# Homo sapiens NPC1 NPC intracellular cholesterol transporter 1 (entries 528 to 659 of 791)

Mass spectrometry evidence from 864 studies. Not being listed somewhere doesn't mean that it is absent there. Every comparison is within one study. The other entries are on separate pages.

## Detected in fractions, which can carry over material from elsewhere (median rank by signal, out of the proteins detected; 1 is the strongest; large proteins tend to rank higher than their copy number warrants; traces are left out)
- ARPE-19 cells, early endosomes  rank 390 of 2600 (1 study)
- NB-EBC1 cells, plasma membrane  rank 590 of 5000 (1 study)
- MDA-MB-231 cells, extracellular vesicles  rank 320 of 1500 (2 studies, 260 to 380)
- DOK cells, migrasomes  rank 400 of 2300 (1 study)
- rhabdomyosarcoma cells, membranes  rank 570 of 4500 (1 study)
- HEK293T cells, REEP5-positive ER membrane vesicles  rank 530 of 3700 (1 study)
- HL-60 cells, SMA-resistant membranes  rank 340 of 1400 (1 study)
- K562 cells, lysosomal insoluble fraction  rank 560 of 3600 (1 study)
- vascular smooth muscle cells, extracellular vesicles  rank 580 of 3900 (1 study)
- adipocytes, mitochondria  rank 420 of 2000 (1 study)
- lung, extracellular vesicles  rank 400 of 1800 (1 study)
- MRC-5 cells, membranes  rank 530 of 2800 (1 study)
- RT4 cells, amyloid fraction  rank 360 of 1300 (1 study)
- NGP cells, plasma membrane  rank 760 of 5500 (1 study)
- myoblasts, membranes  rank 560 of 3000 (1 study)
- P493-6 cells, membranes  rank 540 of 2700 (1 study)
- PC-3 cells, extracellular vesicles  rank 500 of 2100 (2 studies, 130 to 870)
- RPE1 cells, DNA-protein cross-links  rank 540 of 2200 (1 study)
- RPMI 8226 cells, cell surface  rank 620 of 2900 (2 studies, 290 to 950)
- K562 cells, mitochondria  rank 640 of 3100 (1 study)
- engineered vascular tissue, ECM-enriched extract (guanidine)  rank 1000 of 7800 (1 study)
- N/TERT keratinocytes, cell surface  rank 640 of 2800 (1 study)
- BxPC-3 cells, extracellular vesicles  rank 740 of 3600 (2 studies, 140 to 1300)
- RS4;11 cells, cell surface  rank 650 of 2600 (1 study)
- HEK293T cells, extracellular vesicles  rank 590 of 2100 (3 studies, 540 to 620)
- brain white matter, myelin  rank 890 of 4600 (1 study)
- plasma cells, cell surface  rank 840 of 3500 (1 study)
- U2OS cells, mitochondrial membranes  rank 900 of 3600 (1 study)
- retinal pigment epithelium, mitochondria-enriched fraction  rank 1000 of 4100 (1 study)
- foreskin fibroblasts, nucleus  rank 1100 of 4500 (1 study)
- HEK293 cells, mitochondria  rank 1400 of 6900 (3 studies, 780 to 1500)
- glioblastoma cells, mitochondria-associated membranes  rank 1500 of 7500 (1 study)
- fibroblasts, organelles (Homo sapiens with Murine respirovirus)  rank 1400 of 6700 (1 study)
- fibroblasts, organelles  rank 1500 of 6700 (1 study)
- SH-SY5Y cells, plasma membrane  rank 1300 of 4600 (1 study)
- NBL-S cells, plasma membrane  rank 1400 of 4800 (1 study)
- SK-N-BE(2)-C cells, plasma membrane  rank 1400 of 4900 (1 study)
- HEK293T cells, microsomes  rank 1800 of 6400 (1 study)

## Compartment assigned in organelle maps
- lysosome  U2OS cells, Flp-In 293 cells, HFFF2 cells, HEK293 cells, SGBS preadipocytes, iNeurons, A549 cells
- Golgi apparatus, including endosome and lysosome  HCC827 cells, MCF7 cells, NCI-H322 cells, U251 cells

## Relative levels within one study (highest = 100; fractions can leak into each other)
- biliary tract cancer cell lines 100, central nervous system cancer cell lines 40, pleura cancer cell lines 38, kidney cancer cell lines 30, down to haematopoietic and lymphoid cancer cell lines 10
- hCMEC/D3 cells plasma membrane 100, hCMEC/D3 cells crude membranes 71, HBMEC/ciB cells plasma membrane 53, HBMEC/ciB cells crude membranes 39
- fractions of HEK293 cells: plasma membrane 100, crude membranes 48, whole 9, cytosol 4
- BT-549 cells 100, SK-BR-3 cells 84, HCC70 cells 79, HCC1187 cells 78, down to HCC1937 cells 55
- HCC38 cells 100, HCC1143 cells 100, SUM149PT cells 73, MCF7 cells 52, down to BT-20 cells 38
- MDA-MB-231 cells 100, BT-549 cells 67, HCC2157 cells 52, HCC1937 cells 48, down to SUM185PE cells 38
- hepatic stellate cells 100, liver sinusoidal endothelial cells 35, Kupffer cells 14, hepatocytes 7
- foreskin fibroblasts 100, induced pluripotent stem cells 32, embryoid bodies 25
- induced pluripotent stem cells 100, HT-29 cells 55, RKO cells 47
- foreskin fibroblasts 100, embryoid bodies 52, embryonic stem cells 51
- foreskin fibroblasts 100, embryoid bodies 54, embryonic stem cells 52
- ACHN cells 100, A-498 cells 58, Caki-2 cells 47, ECRF24 cells 21, down to Caki-1 cells 20
- SUP-B15 cells cell surface 100, BV-173 cells cell surface 92, TOM-1 cells cell surface 47, RS4;11 cells cell surface 19, down to KOPN-8 cells cell surface 1
- OCI-AML5 cells 100, HL-60 cells 76, U-937 cells 61, MM6 cells 54, down to SD-1 cells 12
- G-361 cells 100, SK-MEL-3 cells 85, SK-MEL-1 cells 53, SH-4 cells 43, down to RPMI-7951 cells 22
- TMD5 cells 100, SUP-B15 cells 84, LC4-1 cells 70, P30-OHKUBO cells 67, down to MOLT-4 cells 19
- COR-L24 cells 100, SU.86.86 cells 86, KYSE-270 cells 82, TT cells 23
- foreskin fibroblasts 100, 2102Ep cells 21, embryonic stem cells 2
- CAL-33 cells 100, HEK293T cells 74, Jurkat cells 48, SK-N-AS cells 46
- adipocytes 100, stromal vascular fraction 75, white adipose tissue 45
- RPE1 cells 100, HEK293T cells 66, HCT116 cells 56, U2OS cells 39
- HuH-6 cells 100, PLC/PRF/5 cells 97, HepG2 cells 90, HLF cells 85, down to SNU-182 cells 30
- SK-MEL-2 cells 100, LPS141 cells 61, BLM cells 56, NCI-H1975 cells 55, down to NCI-H2030 cells 13
- AsPC-1 cells 100, PANC-1 cells 54, Panc 10.05 cells 22, HPAC cells 21, down to SW1990 cells 16
- Huh-6 cells 100, PLC/PRF/5 cells 97, HepG2 cells 90, HLF cells 85, down to SNU-182 cells 30
- GIN8 cells 100, GIN31 cells 67, astrocytes 51, GIN28 cells 32
- GIN8 cells membranes 100, GIN31 cells membranes 80, GIN28 cells membranes 24, astrocytes membranes 23
- JHOC-5 cells 100, CaOV3 cells 62, SK-OV-3 cells 33, ES-2 cells 28, down to KURAMOCHI cells 14
- K562 cells 100, NOMO-1 cells 45, MOLM-16 cells 25
- fractions of HEK293T cells: REEP5-positive ER membrane vesicles 100, microsomes 24, whole 11
- fractions of HEK293T cells: SEC61b-positive ER membrane vesicles 100, whole 42, microsomes 37
- fractions of MDA-MB-231 cells: small extracellular vesicles 100, motile vesicles 91, blebbisomes 60, large extracellular vesicles 39

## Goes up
- 6 Gy irradiation (48 h) vs untreated, in PBRM1 knockout cells [human 1BR3-hTERT immortalized fibroblasts]: 2.3-fold (n=2)
- bleomycin (60 ug/mL, 72 h) vs DMSO control [human A549 lung adenocarcinoma cells]: 1.5-fold (n=5)
- 3D culture vs 2D adherent culture, control shGFP cells [human A673 Ewing sarcoma cells]: 1.4-fold (n=3)
- term vs second trimester gestation [extracellular vesicles isolated from human amniotic fluid]: 6.2-fold (n=6)
- hESC-macrophage engraftment vs no macrophages, day 14 [engineered cardiac microtissues from human embryonic stem cell-derived cardiomyocytes and fibroblasts]: 1.8-fold (n=9)
- 1% O2 vs 20% O2 for 7 days [primary human coronary artery endothelial cells cultured for 7 days]: 3.4-fold (n=5)
- covalent PIN1 inhibitor CL41 vs DMSO [cultured human cells]: 1.6-fold (n=2)
- covalent PIN1 inhibitor CL71 vs DMSO [cultured human cells]: 1.4-fold (n=2)
- Torin plus ATR inhibitor vs Torin alone [cultured human cells (FamC set)]: 1.7-fold (n=4)
- Torin plus ATR inhibitor vs Torin alone [cultured human cells (FamB set)]: 1.6-fold (n=4)
- conversion into adipocyte-like cells vs non-converted fibroblasts [normal human dermal fibroblasts cultured in vitro]: 1.7-fold (n=6)
- toxic epidermal necrolysis vs healthy skin [pan-cytokeratin-positive keratinocytes laser-microdissected from FFPE skin biopsies of people]: 1.6-fold (n=5)
- 5 µM FRB56 vs untreated [patient-derived GNS166 glioma stem cells cultured as adherent neural stem cell cultures]: 1.5-fold (n=4)
- TM9SF2 knockdown vs non-targeting shRNA control [human H460 lung cancer cells]: 1.6-fold (n=3)
- gefitinib-resistant HCC827/GR vs parental HCC827 [human HCC827 lung adenocarcinoma cells]: 4.2-fold (n=3)
- BRG1 knockout after 8 months vs early time point [human HCT116 colorectal cancer cells]: 2-fold (n=2)
- auxin-induced UPF1 depletion (12 h) vs DMSO [human HCT116 cells with auxin-inducible degron-tagged UPF1]: 2-fold (n=3)
- auxin-induced UPF1 depletion (15 h) vs DMSO [human HCT116 cells with auxin-inducible degron-tagged UPF1]: 2.1-fold (n=5)
- auxin-induced UPF1 depletion (18 h) vs DMSO [human HCT116 cells with auxin-inducible degron-tagged UPF1]: 2.4-fold (n=5)
- auxin-induced UPF1 depletion (24 h) vs DMSO [human HCT116 cells with auxin-inducible degron-tagged UPF1]: 2.9-fold (n=4)
- MRPS27 knockout vs wild type [human HEK293 cells]: 1.5-fold (n=4)
- ATP5F1B knockout vs wild type [human HEK293 cells]: 1.9-fold (n=3)
- hypoxia (1% O2, 1 week) vs normoxia (21% O2) [human HEK293 wild-type cells]: 1.9-fold (n=3)
- TSPAN3 overexpression vs CD63 overexpression [extracellular vesicles from human HEK-293T cells]: 1.8-fold (n=3)
- day 12 of hepatogenic differentiation vs day 0 undifferentiated [human induced pluripotent stem cells undergoing hepatogenic differentiation]: 11-fold (n=4)
- day 12 of HC3X differentiation vs day 0 undifferentiated [human induced pluripotent stem cells undergoing hepatogenic differentiation]: 3.3-fold (n=4)
- day 20 of HC3X differentiation vs day 0 undifferentiated [human induced pluripotent stem cells undergoing hepatogenic differentiation]: 2.2-fold (n=4)
- serum-free substitute vs fetal bovine serum at seeding, 2 weeks culture [3D spheroids of primary human hepatocytes]: 1.9-fold (n=4)
- simvastatin (25 µM, 48 h) vs vehicle control [human HepG2 cells]: 2.2-fold (n=3, technical repeats)
- HCMV infection (72 h) vs mock, in wild-type cells [human HFF-1 foreskin fibroblasts]: 2.4-fold (n=4)
- HCMV infection (48 h) vs mock, in ZAP knockout cells [human HFF-1 foreskin fibroblasts]: 1.8-fold (n=4)
- HCMV infection (72 h) vs mock, in ZAP knockout cells [human HFF-1 foreskin fibroblasts]: 1.9-fold (n=4)
- vaccinia virus infection (18 h) vs mock [human HFFF-TERT fibroblasts, cell-surface glycoprotein enrichment]: 2-fold (n=2)
- MVA infection with cytosine arabinoside (18 h) vs mock-infected [human HFFF-TERT telomerase-immortalised foreskin fibroblasts]: 1.3-fold (n=2)
- Torin2 (24 h) vs DMSO [human HMC3 microglial cells]: 3.6-fold (n=3)
- miR-940 overexpression vs control pre-miR transfection [human HT-1080 fibrosarcoma cells]: 1.6-fold (n=4)
- RSL3 vs vehicle (DMSO) [human HT-1080 fibrosarcoma cells]: 1.5-fold (n=3)
- PSTK knockout vs wild type, both treated with BSO [human HT-1080 cells]: 1.5-fold (n=5)
- PHD2 and GSTP1 double knockout vs control [human HT29 colorectal cancer cells]: 2-fold (n=3)
- replicative senescent vs proliferative, both ATP-supplemented [NP-40-soluble fraction of human IMR90 lung fibroblasts]: 1.5-fold (n=4)
- Inflachromene (5 days) vs untreated [proliferative early-passage human IMR90 lung fibroblasts]: 1.6-fold (n=3)
- induced hepatocytes vs iPSCs, both control [induced hepatocytes differentiated from human iPSCs in culture vs human induced pluripotent stem cells]: 2.5-fold (n=5)
- day 2 vs day 0 of neuronal differentiation [H9 human embryonic stem cells differentiating into induced neurons by NGN2 induction]: 1.5-fold (n=2)
- day 4 vs day 0 of neuronal differentiation [H9 human embryonic stem cells differentiating into induced neurons by NGN2 induction]: 1.5-fold (n=2)
- day 6 vs day 0 of neuronal differentiation [H9 human embryonic stem cells differentiating into induced neurons by NGN2 induction]: 1.6-fold (n=2)
- FAM134A/B/C, TEX264 and CCPG1 quintuple knockout vs wild type [day-12 induced neurons derived from human H9 embryonic stem cells]: 1.5-fold (n=3)
- 9 days of differentiation vs undifferentiated iPSCs [human iPSC-derived NGN2-induced glial-free excitatory neurons (igNeurons) differentiated from iPSCs]: 1.5-fold (n=3)
- day 17 of differentiation vs day 0 [human induced pluripotent stem cells differentiated into keratinocytes in culture]: 3.4-fold (n=5)
- day 5 vs day 3 of doxycycline-induced NGN3 differentiation [human NGN3-inducible iPSC-derived neurons (NGN3m line) differentiated in culture]: 1.9-fold (n=3)
- day 4 of differentiation vs day 0 iPSCs [human Ff-I01 iPSCs differentiated into hepatocyte-like cells in 2D culture]: 1.4-fold (n=2)
- day 7 of differentiation vs day 0 iPSCs [human Ff-I01 iPSCs differentiated into hepatocyte-like cells in 2D culture]: 1.9-fold (n=3)
- day 9 of differentiation vs day 0 iPSCs [human Ff-I01 iPSCs differentiated into hepatocyte-like cells in 2D culture]: 2.5-fold (n=3)
- day 11 of differentiation vs day 0 iPSCs [human Ff-I01 iPSCs differentiated into hepatocyte-like cells in 2D culture]: 3.8-fold (n=3); this study has 3 more such comparisons
- PMA vs untreated, in SNORD127-inactivated cells [human K562 cells with SNORD127 gene inactivated]: 1.7-fold (n=3)
- PMA vs untreated, in SNORD98-inactivated cells [human K562 cells with SNORD98 gene inactivated]: 1.7-fold (n=4)
- PMA vs untreated, in SNORD91A-inactivated cells [human K562 cells with SNORD91A gene inactivated]: 1.6-fold (n=4)
- differentiation day 4 (96 h) vs proliferating myoblasts (day -1) [immortalized human KM155C25 skeletal muscle satellite cells]: 1.3-fold (n=3)
- hepatocellular carcinoma tumor vs adjacent non-tumor tissue [liver tissue from patients with hepatocellular carcinoma]: 2.8-fold (n=124)
- hepatocellular carcinoma tumor vs matched adjacent non-tumor tissue [liver tissue of hepatocellular carcinoma patients]: 11-fold (n=8)
- 10 nM R1881 vs ethanol vehicle [human LNCaP cells grown in charcoal-stripped serum medium]: 2.7-fold (n=3)